Title: SWI/SNF related, matrix associated, actin dependent regulator of chromatin, subfamily a, member 1 (Smarca1), Rattus norvegicus

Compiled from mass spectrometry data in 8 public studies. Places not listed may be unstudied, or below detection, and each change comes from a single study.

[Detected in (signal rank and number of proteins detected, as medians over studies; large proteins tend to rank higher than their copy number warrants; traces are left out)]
heart primordium	no. 2500 of 7200 (1 study)
primitive heart tube	no. 3200 of 7100 (1 study)
INS-1E cells	no. 4000 of 10000 (1 study)
cortical neurons	no. 2900 of 4700 (1 study)
R28 cells	no. 2900 of 4200 (1 study)
INS-1 cells	no. 3200 of 5000 (1 study)
frontal cortex	no. 4600 of 6700 (1 study)
neurointermediate lobe of pituitary	no. 5200 of 7800 (1 study)

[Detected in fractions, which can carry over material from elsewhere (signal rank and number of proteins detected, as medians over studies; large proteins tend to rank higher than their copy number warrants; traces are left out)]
INS-1E cells, nucleus	no. 1400 of 9300 (1 study)

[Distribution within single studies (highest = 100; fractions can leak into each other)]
fractions of INS-1E cells: nucleus 100, membranes 16, whole 16, cytoplasm 3

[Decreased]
rat INS-1E insulinoma cells | thapsigargin 200 nM (24 h) vs untreated | 1.3x (n=2)

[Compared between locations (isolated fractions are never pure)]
Rattus norvegicus INS-1E cells | cytoplasm vs total lysate | 8x lower (n=3)
Rattus norvegicus INS-1E cells | nucleus vs total lysate | 5.8x higher (n=3)